**Mus musculus Palmitoyl-protein thioesterase 1 (Ppt1) (entries 1 to 209 of 418)**

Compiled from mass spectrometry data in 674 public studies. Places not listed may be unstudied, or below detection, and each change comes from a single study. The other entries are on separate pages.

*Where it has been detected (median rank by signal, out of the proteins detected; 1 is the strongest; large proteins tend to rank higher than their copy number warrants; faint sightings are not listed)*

microglia; no. 120 of 6000 (9 studies, middle half 94 to 160)
splenic red pulp macrophages; no. 180 of 6400 (1 study)
astrocytes; no. 280 of 6800 (2 studies, 200 to 360)
cultured microglia; no. 330 of 7000 (1 study)
peritoneal macrophages; no. 370 of 6800 (1 study)
blood myeloid cells; no. 410 of 6000 (1 study)
gonadal white adipocytes; no. 480 of 7600 (1 study)
testis; no. 430 of 5200 (9 studies, middle half 290 to 660)
dorsal root ganglion macrophages; no. 300 of 1900 (1 study)
Hoxb8-derived macrophages; no. 500 of 5100 (2 studies, 490 to 510)
liver-recruited macrophages; no. 480 of 4600 (1 study)
reprogrammed hepatocytes; no. 490 of 3800 (1 study)
brain endothelial cells; no. 570 of 4300 (5 studies, 280 to 860)
alveolar macrophages; no. 600 of 4000 (1 study)
Hoxb8-derived neutrophils; no. 600 of 3900 (1 study)
J774A.1 cells; no. 750 of 5900 (1 study)
pancreas; no. 850 of 7000 (3 studies, 150 to 1200)
calvarial osteoblasts; no. 720 of 4800 (1 study)
prostate; no. 580 of 3100 (2 studies, 260 to 910)
bone marrow-derived dendritic cells (Mus musculus with Murine coronavirus); no. 540 of 2600 (1 study)
peritoneal exudate cells; no. 760 of 4700 (1 study)
spinal cord macrophages; no. 1000 of 8400 (1 study)
urine; no. 290 of 640 (3 studies, 200 to 370)
macrophages; no. 890 of 5500 (2 studies, 850 to 940)
sperm; no. 780 of 4200 (3 studies, 600 to 1500)
lacrimal gland; no. 460 of 1500 (1 study)
liver endothelial cells; no. 790 of 4100 (1 study)
cortical GFP-negative cells; no. 780 of 3900 (2 studies, 650 to 910)
cortico-hippocampal neurons; no. 770 of 3800 (1 study)
pluripotent stem cells; no. 1100 of 7000 (1 study)
neuroblastoma tumor; no. 1200 of 8200 (2 studies, 1100 to 1200)
dorsal root ganglion; no. 1100 of 7900 (3 studies, 700 to 1600)
cultured hippocampal neurons; no. 870 of 4400 (1 study)
forebrain; no. 1100 of 7600 (1 study)
hippocampal CA pyramidal cell layer; no. 820 of 3800 (1 study)
cerebrospinal fluid; no. 600 of 1900 (5 studies, 450 to 880)
adipose tissue; no. 1100 of 6500 (1 study)
bone marrow-derived macrophages; no. 900 of 4300 (12 studies, middle half 620 to 1200)
visceral adipose tissue; no. 1100 of 6300 (2 studies, 840 to 1400)
primary hepatocytes; no. 980 of 4900 (2 studies, 960 to 990)
immortalized bone marrow-derived macrophages; no. 930 of 4400 (5 studies, 780 to 3100)
thymus; no. 1300 of 7800 (3 studies, 760 to 3300)
cortical thymic epithelial cells; no. 780 of 2900 (1 study)
preosteoclasts; no. 1100 of 5600 (1 study)
Purkinje cells; no. 780 of 2600 (1 study)
primary myoblasts; no. 1100 of 5000 (2 studies)
bone marrow-derived dendritic cells; no. 840 of 2900 (2 studies, 410 to 1300)
pulmonary artery smooth muscle cells; no. 740 of 2200 (1 study)
superior mesenteric artery; no. 790 of 2400 (1 study)
EpH4 cells; no. 680 of 1800 (1 study)
MutuDC cells; no. 1300 of 6400 (1 study)
MIN6 cells; no. 1200 of 5600 (2 studies, 970 to 1500)
cecum; no. 1100 of 4200 (1 study)
epididymal white adipose tissue; no. 1100 of 4800 (5 studies, 820 to 1500)
brainstem; no. 1200 of 5000 (2 studies, 920 to 1400)
bone marrow-derived macrophages (Mus musculus with Mycobacterium avium); no. 770 of 2100 (1 study)
activated splenocytes; no. 1300 of 5000 (1 study)
frontal cortex; no. 1300 of 5400 (2 studies, 1300 to 1400)
subcutaneous adipose tissue; no. 1400 of 6200 (2 studies, 1100 to 1700)
pancreatic islets; no. 1400 of 5900 (5 studies, 710 to 2100)
blood basophils; no. 1100 of 3700 (1 study)
granulosa cells; no. 1000 of 3200 (1 study)
spleen; no. 1500 of 6300 (12 studies, middle half 790 to 1600)
cancer-associated fibroblasts; no. 1400 of 5500 (1 study)
RAW264.7 cells; no. 1300 of 4900 (5 studies, 260 to 2300)
small intestine; no. 1400 of 6000 (2 studies, 1300 to 1600)
CD4+ T cells; no. 1600 of 7100 (7 studies, 740 to 4000)
RAW264.7 cells (Mus musculus with Streptococcus suis); no. 1000 of 2800 (1 study)
lung tumor; no. 1300 of 5000 (2 studies, 1300 to 1400)
kidney cortex; no. 810 of 1700 (2 studies, 770 to 840)
sciatic nerve; no. 1600 of 6400 (5 studies, 1400 to 1700)
forebrain excitatory neurons; no. 1300 of 4700 (1 study)
lung neutrophils; no. 1200 of 3800 (1 study)
intestinal epithelial cells; no. 1700 of 7300 (1 study)
submandibular gland; no. 1200 of 3900 (1 study)
back skin dermis; no. 860 of 1900 (1 study)
mammary xenograft tumor (Homo sapiens with Mus musculus); no. 1800 of 8100 (1 study)
cortical cultures; no. 1300 of 4200 (1 study)
dentate gyrus granule cell layer; no. 1200 of 3700 (1 study)
hypothalamus; no. 1600 of 6200 (6 studies, 1200 to 2600)
gastric epithelial cells; no. 1300 of 4400 (1 study)
rectus femoris muscle; no. 1000 of 2700 (1 study)
ovary; no. 1700 of 6900 (2 studies, 1400 to 2000)
motor cortex; no. 930 of 2100 (1 study)
T cells; no. 1600 of 6100 (3 studies, 1400 to 1800)
mesangial cells; no. 1200 of 3500 (1 study)
cortical cultures (Mus musculus with Human alphaherpesvirus 1); no. 1300 of 4100 (1 study)
liver; no. 1400 of 4800 (87 studies, middle half 1100 to 2000)
mini-oocytes; no. 1600 of 6000 (1 study)
neural stem cells; no. 1700 of 6500 (2 studies, 860 to 2500)
glomerulus; no. 1700 of 6300 (3 studies, 1200 to 2100)
aortic root; no. 1000 of 2400 (1 study)
ileum; no. 1700 of 6100 (1 study)
suprachiasmatic nucleus; no. 830 of 1500 (1 study)
diaphragm; no. 1700 of 6100 (1 study)
medial prefrontal cortex; no. 1100 of 2400 (1 study)
gonadal adipose tissue; no. 1700 of 6400 (1 study)
γδT17 cells; no. 1700 of 6100 (1 study)
nucleus accumbens; no. 1600 of 5400 (1 study)
3T3-L1 adipocytes; no. 1200 of 3000 (1 study)
thalamus; no. 2100 of 8800 (1 study)
pancreatic ductal adenocarcinoma xenograft (Homo sapiens with Mus musculus); no. 1200 of 2800 (1 study)
cerebral microvessels; no. 1100 of 2300 (1 study)
cortex; no. 1400 of 4200 (3 studies, 1200 to 2000)
thoracic aorta; no. 2000 of 7900 (1 study)
intestine; no. 1700 of 6000 (4 studies, 490 to 2200)
hippocampus; no. 1500 of 4200 (41 studies, middle half 1200 to 2100)
skin; no. 1200 of 2600 (4 studies, 1100 to 3400)
ear dermis; no. 1000 of 2000 (1 study)
spinal cord; no. 1300 of 3400 (4 studies, 1200 to 1400)
cardiomyocytes; no. 1700 of 5800 (2 studies, 1600 to 1800)
lung; no. 1700 of 5700 (18 studies, middle half 1500 to 2100)
skin fibroblasts; no. 1700 of 5400 (1 study)
abscess interface (Mus musculus with Staphylococcus aureus); no. 1100 of 2200 (1 study)
primary neurons; no. 2200 of 9200 (1 study)
subcutaneous white adipose tissue; no. 1800 of 6100 (3 studies, 1200 to 1900)
cerebral cortex; no. 1600 of 4800 (14 studies, middle half 1500 to 2200)
neural retina; no. 1900 of 6200 (2 studies, 1600 to 2100)
sublingual gland; no. 1500 of 3900 (1 study)
cochlea; no. 850 of 1300 (1 study)
leukemia stem cells; no. 1900 of 6100 (2 studies, 1200 to 2500)
C2C12 cells; no. 1900 of 6100 (2 studies, 1500 to 2300)
bone marrow; no. 1900 of 6200 (3 studies, 1500 to 3000)
spleen T cells; no. 1400 of 3300 (1 study)
natural killer cells; no. 1600 of 4600 (2 studies, 1000 to 2200)
brain; no. 1700 of 5200 (40 studies, middle half 1400 to 2400)
liver sinusoidal endothelial cells; no. 1900 of 6500 (1 study)
kidney abscess (Mus musculus with Staphylococcus aureus); no. 1100 of 2100 (1 study)
muscle; no. 1400 of 3500 (1 study)
left ventricle; no. 1700 of 4800 (5 studies, 1500 to 2200)
corpus callosum; no. 1700 of 5100 (2 studies, 1700 to 1800)
heart; no. 1500 of 3800 (28 studies, middle half 1200 to 1800)
stomach; no. 2200 of 7700 (3 studies, 1400 to 2900)
cardiac endothelial cells; no. 1100 of 2100 (1 study)
bEnd.3 cells; no. 1800 of 5300 (2 studies, 1700 to 1900)
cerebellum; no. 1500 of 3500 (12 studies, middle half 1100 to 2200)
heart left ventricle; no. 1800 of 5000 (3 studies, 1700 to 2200)
C2C12 myotubes; no. 1500 of 3700 (4 studies, 870 to 2100)
olfactory bulb; no. 1500 of 3600 (3 studies, 1500 to 2400)
kidney glomerulus; no. 2400 of 8800 (1 study)
circle of Willis; no. 1600 of 4000 (1 study)
large intestine; no. 2200 of 7300 (1 study)
striatum; no. 1900 of 5700 (7 studies, 1300 to 2800)
distal colon; no. 2000 of 6000 (1 study)
renal proximal tubule cells; no. 1200 of 2000 (1 study)
cortical astrocytes; no. 1600 of 3900 (2 studies, 680 to 2500)
C2C12 myoblasts; no. 1100 of 1700 (1 study)
prefrontal cortex; no. 2000 of 5600 (4 studies, 1900 to 2300)
dentate gyrus; no. 1600 of 3800 (2 studies)
Paneth cells; no. 1800 of 4600 (1 study)
LM3 cells; no. 2000 of 5800 (1 study)
jejunum; no. 2000 of 5400 (3 studies, 670 to 2300)
brown adipose tissue; no. 1800 of 4700 (8 studies, middle half 1400 to 2200)
inhibitory forebrain neurons; no. 1600 of 3800 (1 study)
round spermatids; no. 2100 of 6100 (2 studies, 240 to 4000)
Hepa 1-6 cells; no. 2100 of 6100 (2 studies)
midbrain; no. 1900 of 5100 (1 study)
immortalized macrophages; no. 1600 of 3400 (2 studies, 970 to 2200)
right ventricle; no. 1900 of 4800 (4 studies, 1500 to 2300)
colon; no. 1600 of 3300 (10 studies, middle half 1600 to 1800)
IMG microglial cells; no. 2400 of 7700 (2 studies, 1800 to 3000)
spinal cord stem cell cultures; no. 1900 of 4900 (1 study)
embryonic fibroblasts; no. 2200 of 6400 (19 studies, middle half 1800 to 2800)
bone marrow neutrophils; no. 1700 of 4000 (3 studies, 1400 to 2500)
Paneth cells (Mus musculus with Salmonella enterica); no. 1900 of 4600 (1 study)
kidney; no. 2000 of 5200 (21 studies, middle half 1600 to 2600)
Th2 cells; no. 2400 of 7200 (2 studies, 2200 to 2500)
proximal colon; no. 2200 of 5900 (1 study)
Y1 cells; no. 1600 of 3400 (1 study)
osteoclasts; no. 1700 of 3400 (1 study)
heart infarct border zone; no. 1500 of 2900 (1 study)
lymph node T cells; no. 2400 of 7000 (1 study)
bone marrow inflammatory monocytes; no. 2400 of 6700 (1 study)
ventral tegmental area; no. 1700 of 3200 (1 study)
pericytes; no. 2100 of 5000 (1 study)
mixed forebrain culture; no. 1700 of 3300 (1 study)
lymph node fibroblastic reticular cells; no. 1500 of 2800 (1 study)
hippocampal slice culture; no. 1200 of 1800 (1 study)
GT1-7 cells; no. 1800 of 3700 (1 study)
fibroblasts; no. 2400 of 6400 (2 studies, 2100 to 2700)
hepatocytes; no. 2200 of 5300 (4 studies, 950 to 4000)
left atrium; no. 2200 of 5300 (2 studies, 2100 to 2300)
AML cells; no. 2300 of 5600 (1 study)
peritoneal mast cells; no. 2100 of 4700 (1 study)
colon epithelial cells; no. 2300 of 5800 (4 studies, 1800 to 3800)
embryonic cerebral cortex; no. 2400 of 6200 (2 studies, 2300 to 2500)
Hoxb8 progenitor cells; no. 2200 of 4800 (1 study)
cortical neurons; no. 2300 of 5500 (7 studies, 1400 to 3000)
reticulocytes; no. 1600 of 2500 (1 study)
hematopoietic progenitor cells; no. 2600 of 6600 (1 study)
right atrium; no. 2400 of 5500 (2 studies, 2200 to 2600)
BMA3.1A7 cells; no. 2400 of 5500 (1 study)
cytotoxic T cells; no. 2600 of 6600 (5 studies, 1900 to 2900)
B16 cells; no. 2400 of 5600 (1 study)
retina; no. 2200 of 4600 (8 studies, middle half 1700 to 2600)
aorta; no. 2200 of 4400 (3 studies, 1900 to 2800)
soleus muscle; no. 2300 of 4600 (4 studies, 1000 to 2700)
synovial fluid cells; no. 1900 of 3100 (1 study)
Ba/F3 cells; no. 2400 of 5300 (2 studies, 2000 to 2900)
hippocampal neurons; no. 2900 of 7300 (2 studies, 2600 to 3100)
saliva; no. 1700 of 2700 (1 study)
CD8+ T cells; no. 2700 of 6700 (11 studies, middle half 2200 to 3500)
blood progenitor cells; no. 3100 of 8300 (1 study)
tendon; no. 2000 of 3600 (1 study)
spermatocytes; no. 2800 of 7000 (1 study)
colon epithelium (Mus musculus with Citrobacter rodentium); no. 2700 of 6300 (1 study)
Th17 cells; no. 2700 of 6000 (1 study)
intestinal organoids; no. 2500 of 5300 (2 studies, 2400 to 2700)
tenocytes; no. 2700 of 6200 (1 study)